PE P-37:2

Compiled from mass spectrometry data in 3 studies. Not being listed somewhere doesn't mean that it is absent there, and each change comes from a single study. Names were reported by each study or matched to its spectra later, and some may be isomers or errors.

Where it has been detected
- blood plasma (Homo sapiens)  2 studies
- umbilical cord blood plasma (Homo sapiens)  1 study
- cord blood plasma (Homo sapiens)  1 study
- frontal cortex (Homo sapiens)  1 study

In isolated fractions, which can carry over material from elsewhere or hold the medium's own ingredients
- frontal cortex, extracellular vesicles (Homo sapiens)  1 study

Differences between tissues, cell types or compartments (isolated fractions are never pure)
- cord blood vs first trimester maternal plasma — Homo sapiens — 2.3x lower (n=44)